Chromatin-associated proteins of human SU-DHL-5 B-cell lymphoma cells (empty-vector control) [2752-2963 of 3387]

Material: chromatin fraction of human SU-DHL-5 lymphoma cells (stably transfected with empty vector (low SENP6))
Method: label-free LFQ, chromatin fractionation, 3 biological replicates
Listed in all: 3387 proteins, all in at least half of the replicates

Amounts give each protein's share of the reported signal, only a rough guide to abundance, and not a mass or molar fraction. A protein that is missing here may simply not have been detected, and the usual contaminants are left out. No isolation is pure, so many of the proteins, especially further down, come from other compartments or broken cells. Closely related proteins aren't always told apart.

ABCD3: 31 ppm; PPIP5K2: 31 ppm; ILVBL: 30 ppm; ADD1: 30 ppm; EML4: 30 ppm; CDC16: 30 ppm; RAP2B/RAP2C/RAP2A: 30 ppm; PDK3: 30 ppm; FLOT2: 30 ppm; HDAC3: 30 ppm; PRPF18: 30 ppm; RPE/RPEL1: 30 ppm; PKN1: 30 ppm; GET4: 30 ppm; PWWP2A: 30 ppm, seen in 2 of 3; TCF20: 30 ppm; LRBA: 30 ppm; ATL3: 30 ppm; WASHC2A/WASHC2C: 30 ppm; MAU2: 30 ppm; PUM2: 30 ppm, seen in 2 of 3; THBS1: 30 ppm; PRRC2C: 30 ppm; ORC1: 30 ppm; PHF2: 30 ppm; WBP4: 30 ppm; CCDC43: 30 ppm.
ARMC6: 30 ppm; TAF3: 30 ppm; GOLGA3: 30 ppm; BRAT1: 30 ppm; RAD51AP1: 30 ppm; MITD1: 30 ppm; MAP7D1: 30 ppm; TSFM: 30 ppm; WASHC4: 30 ppm; HGH1: 30 ppm; EVPL: 30 ppm, seen in 2 of 3; TRIM65: 30 ppm; ACO1: 30 ppm; PITRM1: 29 ppm; RELB: 29 ppm; MVK: 29 ppm; MED26: 29 ppm; ZNF668: 29 ppm; FAM120A: 29 ppm; MYO1C: 29 ppm; TUBGCP3: 29 ppm; ARMT1: 29 ppm; ZC3HAV1: 29 ppm; TCF12: 29 ppm; EEA1: 29 ppm; DBT: 29 ppm; CLN6: 29 ppm.
SEC23A: 29 ppm; POLE: 29 ppm; FTH1: 29 ppm; HIP1R: 29 ppm; PHIP: 29 ppm; FBRS: 29 ppm; RDH11: 29 ppm; TIMELESS: 29 ppm; ARHGAP45: 29 ppm; PALS2: 29 ppm; CNOT11: 29 ppm; PHC2: 29 ppm; CARNMT1: 29 ppm; ZNF691: 29 ppm; EIF2B4: 29 ppm; THYN1: 29 ppm; MYO1E: 29 ppm; CWF19L2: 29 ppm; SCYL1: 29 ppm; WDR48: 29 ppm; WNK1: 29 ppm; TUBGCP2: 29 ppm; NDUFA5: 28 ppm; QTRT2: 28 ppm; EMC3: 28 ppm; LSM1: 28 ppm; MRNIP: 28 ppm.
PUDP: 28 ppm; MSL3/MSL3B: 28 ppm; TSEN34: 28 ppm, seen in 2 of 3; CREBBP: 28 ppm; RNASEH2C: 28 ppm, seen in 2 of 3; ZNF292: 28 ppm; DCTPP1: 28 ppm; NKTR: 28 ppm; HADHB: 28 ppm; ZMPSTE24: 28 ppm; QSOX2: 28 ppm; ERCC4: 28 ppm; TRABD: 28 ppm, seen in 2 of 3; ACTR8: 28 ppm; GEMIN2: 28 ppm, seen in 2 of 3; BABAM1: 28 ppm; EIF4E2: 28 ppm, seen in 2 of 3; HSDL2: 28 ppm, seen in 2 of 3; TMED8: 28 ppm, seen in 2 of 3; SLC35E1: 28 ppm, seen in 2 of 3; RIPOR2: 28 ppm, seen in 2 of 3; AP1S1: 27 ppm; ZNF532: 27 ppm; HM13: 27 ppm; TCL1A: 27 ppm; INPP5B: 27 ppm; ERGIC3: 27 ppm.
AUP1: 27 ppm; DEPTOR: 27 ppm; IGF2BP3: 27 ppm; PRDM15: 27 ppm; ARMC8: 27 ppm; CIZ1: 27 ppm; OPA1: 27 ppm; RYBP: 27 ppm; RBL2: 27 ppm; LDAH: 27 ppm; OTULIN: 27 ppm; CYP51A1: 27 ppm; BRMS1: 27 ppm; ARID4A: 27 ppm; SUCLG1: 27 ppm, seen in 2 of 3; GNL3L: 27 ppm; UBQLN2: 27 ppm; NCOR2: 27 ppm; MARCKSL1: 27 ppm, seen in 2 of 3; ADD3: 27 ppm; PDCL: 27 ppm; GTF2H1: 27 ppm; NFRKB: 26 ppm; COMMD9: 26 ppm; IRAK4: 26 ppm; NSL1: 26 ppm; YAF2: 26 ppm.
ELP1: 26 ppm; KBTBD4: 26 ppm; STK26: 26 ppm; HSD17B4: 26 ppm; CDC45: 26 ppm; STX7: 26 ppm; PHF10: 26 ppm; CORO1C: 26 ppm, seen in 2 of 3; UBE2Q1: 26 ppm; SPTBN1: 26 ppm; ANKHD1: 26 ppm; RDH14: 26 ppm; KLC1: 26 ppm; CCNB1: 26 ppm; RSBN1L: 26 ppm; GLTP: 26 ppm, seen in 2 of 3; BRPF1: 26 ppm; BRD9: 26 ppm; COPS7B: 26 ppm; APMAP: 26 ppm; COPS8: 26 ppm; SPI1: 26 ppm, seen in 2 of 3; SUCLA2: 26 ppm, seen in 2 of 3; KTI12: 26 ppm; NDUFV2: 26 ppm, seen in 2 of 3; RNF214: 26 ppm; SMYD5: 26 ppm.
E2F4: 26 ppm; TBCE: 26 ppm, seen in 2 of 3; ASPH: 26 ppm; CNPY2: 26 ppm; TSPYL2: 26 ppm; PDXK: 26 ppm; MED9: 25 ppm; WASHC5: 25 ppm; ATL2: 25 ppm; COA3: 25 ppm; TRIM56: 25 ppm; DPCD: 25 ppm; RAD18: 25 ppm; HIBCH: 25 ppm; MORC3: 25 ppm; MYD88: 25 ppm; CDCA2: 25 ppm; SCAMP3: 25 ppm; FBXO7: 25 ppm; EPB41: 25 ppm; ZNF608: 25 ppm; FBXL12: 25 ppm; RBM23: 25 ppm; MAPK3: 25 ppm; PRKAA1: 25 ppm; TMED5: 25 ppm, seen in 2 of 3; KCNAB2: 25 ppm.
LRPAP1: 25 ppm; DHPS: 24 ppm; COMMD1: 24 ppm; RREB1: 24 ppm; UBE2O: 24 ppm; DOCK8: 24 ppm; FMNL1: 24 ppm, seen in 2 of 3; VPS45: 24 ppm; POR: 24 ppm; SLC2A5: 24 ppm; MCCC2: 24 ppm; RIOX1: 24 ppm; MED12: 24 ppm; MARCHF5: 24 ppm; TXNDC9: 24 ppm; POLE4: 24 ppm, seen in 2 of 3; NARS2: 24 ppm; F13A1: 24 ppm, seen in 2 of 3; VEZF1: 24 ppm; SLC25A12: 24 ppm; GNPNAT1: 24 ppm, seen in 2 of 3; LCMT1: 24 ppm; CRTC2: 24 ppm.